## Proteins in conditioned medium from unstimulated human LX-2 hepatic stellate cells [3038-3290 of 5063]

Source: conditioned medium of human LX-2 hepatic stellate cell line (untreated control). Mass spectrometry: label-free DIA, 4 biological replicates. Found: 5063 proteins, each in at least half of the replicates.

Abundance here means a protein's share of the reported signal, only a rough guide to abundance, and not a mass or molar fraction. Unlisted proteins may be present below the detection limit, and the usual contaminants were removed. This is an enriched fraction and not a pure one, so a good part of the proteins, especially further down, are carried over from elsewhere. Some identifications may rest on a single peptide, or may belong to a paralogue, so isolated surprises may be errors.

ATP-dependent DNA/RNA helicase DHX36 (DHX36): 18 ppm; Paired amphipathic helix protein Sin3a (SIN3A): 18 ppm; Phosphatidylinositol-3,5-bisphosphate 3-phosphatase MTMR2 (MTMR2): 18 ppm; Ras-related protein Rab-5B (RAB5B): 18 ppm; DNA repair protein RAD50 (RAD50): 18 ppm; Cell division cycle protein 27 homolog (CDC27): 18 ppm; Sedoheptulokinase (A0A0B4J2A0): 18 ppm; DCN1-like protein 5 (DCUN1D5): 18 ppm; E3 ubiquitin-protein ligase RNF213 (RNF213): 18 ppm; Signal transducing adapter molecule 2 (STAM2): 18 ppm; WAS protein family homolog 6 (WASH6P): 18 ppm; Cyclin-K (CCNK): 18 ppm; Dynactin subunit 5 (DCTN5): 18 ppm; Choline-phosphate cytidylyltransferase A (PCYT1A): 18 ppm; Myosin light chain 6B (MYL6B): 18 ppm; Translation initiation factor eIF2B subunit epsilon (EIF2B5): 18 ppm; Tetratricopeptide repeat protein 4 (TTC4): 18 ppm; Alpha-mannosidase 2C1 (MAN2C1): 18 ppm; Zinc finger and BTB domain-containing protein 21 (ZBTB21): 18 ppm.
Multidrug resistance-associated protein 1 (ABCC1): 18 ppm; U4/U6.U5 small nuclear ribonucleoprotein 27 kDa protein (SNRNP27): 18 ppm; Mediator of RNA polymerase II transcription subunit 25 (MED25): 18 ppm; Adhesion G-protein coupled receptor G6 (ADGRG6): 18 ppm; Regulator of microtubule dynamics protein 3 (RMDN3): 18 ppm; Armadillo repeat-containing protein 8 (ARMC8): 18 ppm; UPF0690 protein C1orf52 (C1orf52): 18 ppm; Protein arginine N-methyltransferase 3 (PRMT3): 18 ppm; Monocarboxylate transporter 4 (SLC16A3): 18 ppm; C-X-C motif chemokine 6 (CXCL6): 18 ppm; Palmitoyl-protein thioesterase ABHD10, mitochondrial (ABHD10): 18 ppm; Trafficking protein particle complex subunit 6B (TRAPPC6B): 18 ppm; Integrator complex subunit 13 (INTS13): 18 ppm; Interleukin-11 (IL11): 18 ppm; Helicase MOV-10 (MOV10): 18 ppm; Phospholipid phosphatase 4 (PLPP4): 18 ppm; Mediator of DNA damage checkpoint protein 1 (MDC1): 18 ppm; Tyrosine-protein kinase BAZ1B (BAZ1B): 18 ppm; Methyl-CpG-binding protein 2 (MECP2): 18 ppm.
Ribosomal protein S6 kinase alpha-3 (RPS6KA3): 18 ppm; Histone chaperone ASF1A (ASF1A): 18 ppm; MMS19 nucleotide excision repair protein homolog (MMS19): 18 ppm; N-acetylglucosamine-6-phosphate deacetylase (AMDHD2): 18 ppm; Ubiquilin-4 (UBQLN4): 18 ppm; Elongation factor G, mitochondrial (GFM1): 18 ppm; Multiple epidermal growth factor-like domains protein 8 (MEGF8): 18 ppm; Arpin (ARPIN): 18 ppm; Sarcoplasmic/endoplasmic reticulum calcium ATPase 2 (ATP2A2): 18 ppm; Trafficking protein particle complex subunit 1 (TRAPPC1): 18 ppm; Carbamoyl-phosphate synthase [ammonia], mitochondrial (CPS1): 18 ppm; Proteasome activator complex subunit 4 (PSME4): 18 ppm; RNA-binding motif, single-stranded-interacting protein 1 (RBMS1): 18 ppm; BolA-like protein 3 (BOLA3): 18 ppm; Heterogeneous nuclear ribonucleoprotein L-like (HNRNPLL): 18 ppm; ATP synthase peripheral stalk subunit d, mitochondrial (ATP5PD): 18 ppm; Leucine-rich repeat and WD repeat-containing protein 1 (LRWD1): 18 ppm; YLP motif-containing protein 1 (YLPM1): 18 ppm; Beta-adducin (ADD2): 18 ppm.
ADP-ribosylation factor 3 (ARF3): 18 ppm; Intermembrane lipid transfer protein VPS13C (VPS13C): 18 ppm; Double-strand break repair protein MRE11 (MRE11): 18 ppm; Natural cytotoxicity triggering receptor 3 ligand 1 (NCR3LG1): 18 ppm; E3 ubiquitin-protein ligase ARIH2 (ARIH2): 17 ppm; Isocitrate dehydrogenase [NAD] subunit alpha, mitochondrial (IDH3A): 17 ppm; Trafficking protein particle complex subunit 4 (TRAPPC4): 17 ppm; TSC22 domain family protein 2 (TSC22D2): 17 ppm; GDH/6PGL endoplasmic bifunctional protein (H6PD): 17 ppm; Protein mono-ADP-ribosyltransferase PARP4 (PARP4): 17 ppm; Autotaxin (ENPP2): 17 ppm; NAD-dependent protein deacetylase sirtuin-2 (SIRT2): 17 ppm; Lanosterol synthase (LSS): 17 ppm; Polyamine-modulated factor 1 (PMF1): 17 ppm; Lysosome membrane protein 2 (SCARB2): 17 ppm; Lipopolysaccharide-responsive and beige-like anchor protein (LRBA): 17 ppm; Protein Wnt-5a (WNT5A): 17 ppm; RUN and FYVE domain-containing protein 1 (RUFY1): 17 ppm; Golgi to ER traffic protein 4 homolog (GET4): 17 ppm.
DDB1- and CUL4-associated factor 7 (DCAF7): 17 ppm; Arginine and glutamate-rich protein 1 (ARGLU1): 17 ppm; Golgin subfamily A member 1 (GOLGA1): 17 ppm; THO complex subunit 6 (THOC6): 17 ppm; Protein Njmu-R1 (C17orf75): 17 ppm; Golgin subfamily A member 3 (GOLGA3): 17 ppm; Ras-related protein Rab-5A (RAB5A): 17 ppm; CD276 antigen (CD276): 17 ppm; Plasma membrane calcium-transporting ATPase 4 (ATP2B4): 17 ppm; Nesprin-1 (SYNE1): 17 ppm; Isoform of Q9UKW4, Guanine nucleotide exchange factor VAV3 (VAV3): 17 ppm; Proteasome assembly chaperone 4 (PSMG4): 17 ppm; Zinc finger matrin-type protein 2 (ZMAT2): 17 ppm; Protein FAM91A1 (FAM91A1): 17 ppm; Muscleblind-like protein 1 (MBNL1): 17 ppm; SAFB-like transcription modulator (SLTM): 17 ppm; Vesicle transport through interaction with t-SNAREs homolog 1B (VTI1B): 17 ppm; Phosphoinositide 3-kinase regulatory subunit 4 (PIK3R4): 17 ppm; Cytochrome b5 (CYB5A): 17 ppm.
Mediator of RNA polymerase II transcription subunit 15 (MED15): 17 ppm; Ectonucleoside triphosphate diphosphohydrolase 6 (ENTPD6): 17 ppm; Latent-transforming growth factor beta-binding protein 2 (LTBP2): 17 ppm; Spliceosome-associated protein CWC15 homolog (CWC15): 17 ppm; Cysteine desulfurase (NFS1): 17 ppm; Isocitrate dehydrogenase [NADP], mitochondrial (IDH2): 17 ppm; Protein HEG homolog 1 (HEG1): 17 ppm; Biorientation of chromosomes in cell division protein 1-like 1 (BOD1L1): 17 ppm; Ephrin type-A receptor 4 (EPHA4): 17 ppm; H/ACA ribonucleoprotein complex subunit 2 (NHP2): 17 ppm; WD repeat-containing protein 18 (WDR18): 17 ppm; U2 snRNP-associated SURP motif-containing protein (U2SURP): 17 ppm; Insulin-like growth factor-binding protein 3 (IGFBP3): 17 ppm; Peptidyl-prolyl cis-trans isomerase G (PPIG): 17 ppm; Integral membrane protein 2C (ITM2C): 17 ppm; Intersectin-2 (ITSN2): 17 ppm; Cell division cycle protein 16 homolog (CDC16): 17 ppm; Leukocyte immunoglobulin-like receptor subfamily B member 3 (LILRB3): 17 ppm; Protein DDI1 homolog 2 (DDI2): 17 ppm.
Kinetochore-associated protein DSN1 homolog (DSN1): 17 ppm; COMM domain-containing protein 3 (COMMD3): 17 ppm; Actin-binding protein WASF1 (WASF1): 17 ppm; V-type proton ATPase subunit B, kidney isoform (ATP6V1B1): 17 ppm; Serine/threonine-protein kinase SMG1 (SMG1): 17 ppm; Protein FAM98B (FAM98B): 17 ppm; Reticulon-4 receptor-like 2 (RTN4RL2): 17 ppm; EKC/KEOPS complex subunit GON7 (GON7): 17 ppm; V-type proton ATPase subunit d 1 (ATP6V0D1): 17 ppm; Transcription initiation factor IIB (GTF2B): 17 ppm; Thyrotropin-releasing hormone-degrading ectoenzyme (TRHDE): 17 ppm; Tapasin (TAPBP): 17 ppm; Pituitary tumor-transforming gene 1 protein-interacting protein (PTTG1IP): 16 ppm; Ribonucleoprotein PTB-binding 1 (RAVER1): 16 ppm; Endoplasmic reticulum protein SC65 (P3H4): 16 ppm; Catechol O-methyltransferase (COMT): 16 ppm; Serine/threonine-protein kinase PLK1 (PLK1): 16 ppm; Polycomb group protein ASXL1 (ASXL1): 16 ppm; Protein S100-A9 (S100A9): 16 ppm.
Pre-mRNA-splicing factor ATP-dependent RNA helicase DHX16 (DHX16): 16 ppm; BAG family molecular chaperone regulator 5 (BAG5): 16 ppm; Pyruvate dehydrogenase E1 component subunit beta, mitochondrial (PDHB): 16 ppm; Phosphatidylinositol-3-phosphate phosphatase MTMR1 (MTMR1): 16 ppm; Arginine/serine-rich coiled-coil protein 2 (RSRC2): 16 ppm; Zinc phosphodiesterase ELAC protein 2 (ELAC2): 16 ppm; Ubiquitin carboxyl-terminal hydrolase 32 (USP32): 16 ppm; Zinc finger protein 638 (ZNF638): 16 ppm; Synergin gamma (SYNRG): 16 ppm; Chromosome alignment-maintaining phosphoprotein 1 (CHAMP1): 16 ppm; Urokinase plasminogen activator surface receptor (PLAUR): 16 ppm; Formin-binding protein 4 (FNBP4): 16 ppm; Ral GTPase-activating protein subunit alpha-1 (RALGAPA1): 16 ppm; Ribonuclease P protein subunit p40 (RPP40): 16 ppm; Tenascin-X (TNXB): 16 ppm; Bcl2-associated agonist of cell death (BAD): 16 ppm; Polyribonucleotide 5'-hydroxyl-kinase Clp1 (CLP1): 16 ppm; Dynein light chain Tctex-type 1 (DYNLT1): 16 ppm; SREBP regulating gene protein (SPRING1): 16 ppm.
DNA-binding protein RFX5 (RFX5): 16 ppm; Large subunit GTPase 1 homolog (LSG1): 16 ppm; Succinate dehydrogenase [ubiquinone] iron-sulfur subunit, mitochondrial (SDHB): 16 ppm; Catalase (CAT): 16 ppm; Exosome complex component 10 (EXOSC10): 16 ppm; SLIT-ROBO Rho GTPase-activating protein 2 (SRGAP2): 16 ppm; PCNA-associated factor (PCLAF): 16 ppm; WD repeat-containing protein 26 (WDR26): 16 ppm; Symplekin (SYMPK): 16 ppm; Cytoskeleton-associated protein 4 (CKAP4): 16 ppm; SHC-transforming protein 1 (SHC1): 16 ppm; Protocadherin Fat 4 (FAT4): 16 ppm; SAP30-binding protein (SAP30BP): 16 ppm; Serine/threonine-protein phosphatase 1 regulatory subunit 10 (PPP1R10): 16 ppm; Transcription elongation factor A protein-like 4 (TCEAL4): 16 ppm; Solute carrier family 12 member 2 (SLC12A2): 16 ppm; FERM domain-containing protein 6 (FRMD6): 16 ppm; Four and a half LIM domains protein 3 (FHL3): 16 ppm; ATP-binding cassette sub-family F member 2 (ABCF2): 16 ppm.
Protein MON2 homolog (MON2): 16 ppm; Phosphopantothenoylcysteine decarboxylase (PPCDC): 16 ppm; Galactocerebrosidase (GALC): 16 ppm; Protein LSM14 homolog A (LSM14A): 16 ppm; Haloacid dehalogenase-like hydrolase domain-containing protein 3 (HDHD3): 16 ppm; Protein PRRC2A (PRRC2A): 16 ppm; Tyrosine-protein kinase receptor Tie-1 (TIE1): 16 ppm; Echinoderm microtubule-associated protein-like 2 (EML2): 16 ppm; Lysine-specific demethylase 3B (KDM3B): 16 ppm; UBX domain-containing protein 11 (UBXN11): 16 ppm; CREB-binding protein (CREBBP): 16 ppm; Putative uncharacterized protein FLJ37218 (Q8N1Y9): 16 ppm; Serine/threonine-protein phosphatase 2A catalytic subunit beta isoform (PPP2CB): 16 ppm; ATP-dependent RNA helicase DHX30 (DHX30): 16 ppm; Phosphatidylinositol 4-kinase type 2-alpha (PI4K2A): 16 ppm; SWI/SNF-related matrix-associated actin-dependent regulator of chromatin subfamily A member 1 (SMARCA1): 16 ppm; C-C motif chemokine 7 (CCL7): 16 ppm; NXPE family member 3 (NXPE3): 16 ppm; ADP-ribosylation factor-binding protein GGA1 (GGA1): 16 ppm.
Caspase recruitment domain-containing protein 16 (CARD16): 16 ppm; Protocadherin-7 (PCDH7): 16 ppm; Copper homeostasis protein cutC homolog (CUTC): 16 ppm; 60S ribosomal export protein NMD3 (NMD3): 16 ppm; 3'-5' RNA helicase YTHDC2 (YTHDC2): 16 ppm; THO complex subunit 1 (THOC1): 16 ppm; Protein tyrosine phosphatase type IVA 2 (PTP4A2): 16 ppm; TATA element modulatory factor (TMF1): 16 ppm; Ephrin-A5 (EFNA5): 16 ppm; Sperm-associated antigen 7 (SPAG7): 16 ppm; Nucleolar transcription factor 1 (UBTF): 16 ppm; SLAIN motif-containing protein 2 (SLAIN2): 16 ppm; Guanine nucleotide-binding protein-like 3 (GNL3): 16 ppm; Armadillo repeat-containing X-linked protein 3 (ARMCX3): 16 ppm; Serpin A9 (SERPINA9): 16 ppm; DNA-directed RNA polymerase I subunit RPA34 (POLR1G): 15 ppm; Centromere/kinetochore protein zw10 homolog (ZW10): 15 ppm; TBC1 domain family member 15 (TBC1D15): 15 ppm; Cytoplasmic protein NCK2 (NCK2): 15 ppm.
Zinc finger CCHC domain-containing protein 8 (ZCCHC8): 15 ppm; Succinate dehydrogenase assembly factor 2, mitochondrial (SDHAF2): 15 ppm; Non-selective voltage-gated ion channel VDAC2 (VDAC2): 15 ppm; Rab GTPase-binding effector protein 2 (RABEP2): 15 ppm; Thymosin beta-4 (TMSB4X): 15 ppm; Guanine nucleotide-binding protein subunit beta-4 (GNB4): 15 ppm; Protocadherin Fat 1 (FAT1): 15 ppm; Protein virilizer homolog (VIRMA): 15 ppm; Claspin (CLSPN): 15 ppm; Enoyl-CoA delta isomerase 2 (ECI2): 15 ppm; C-X-C motif chemokine 5 (CXCL5): 15 ppm; Mediator of RNA polymerase II transcription subunit 1 (MED1): 15 ppm; Optineurin (OPTN): 15 ppm; Elongator complex protein 5 (ELP5): 15 ppm; DNA-directed RNA polymerases I, II, and III subunit RPABC2 (POLR2F): 15 ppm; Pyruvate dehydrogenase E1 component subunit alpha, somatic form, mitochondrial (PDHA1): 15 ppm; E3 ubiquitin-protein ligase TRIM56 (TRIM56): 15 ppm; Transcriptional repressor p66-beta (GATAD2B): 15 ppm; Gem-associated protein 6 (GEMIN6): 15 ppm.
HEAT repeat-containing protein 3 (HEATR3): 15 ppm; Elongator complex protein 2 (ELP2): 15 ppm; Mitotic-spindle organizing protein 2A (MZT2A): 15 ppm; Nuclear pore complex protein Nup205 (NUP205): 15 ppm; Cytokine-like protein 1 (CYTL1): 15 ppm; B-cell CLL/lymphoma 7 protein family member B (BCL7B): 15 ppm; Solute carrier family 38 member 10 (SLC38A10): 15 ppm; Nucleolar protein 14 (NOP14): 15 ppm; Thialysine N-epsilon-acetyltransferase (SAT2): 15 ppm; Centromere protein X (CENPX): 15 ppm; Charged multivesicular body protein 6 (CHMP6): 15 ppm; Nesprin-2 (SYNE2): 15 ppm; Chondroitin sulfate synthase 2 (CHPF): 15 ppm; Dihydrolipoyllysine-residue acetyltransferase component of pyruvate dehydrogenase complex, mitochondrial (DLAT): 15 ppm; Tumor necrosis factor alpha-induced protein 8 (TNFAIP8): 15 ppm; CTTNBP2 N-terminal-like protein (CTTNBP2NL): 15 ppm; Bcl-2-like protein 13 (BCL2L13): 15 ppm; Protein C10 (C12orf57): 15 ppm; Conserved oligomeric Golgi complex subunit 1 (COG1): 15 ppm.
Transforming growth factor beta-1-induced transcript 1 protein (TGFB1I1): 15 ppm; Secernin-2 (SCRN2): 15 ppm; 2,4-dienoyl-CoA reductase [(3E)-enoyl-CoA-producing], mitochondrial (DECR1): 15 ppm; DNA polymerase alpha subunit B (POLA2): 15 ppm; Transcriptional regulator QRICH1 (QRICH1): 15 ppm; Protein phosphatase 1 regulatory subunit 14A (PPP1R14A): 15 ppm.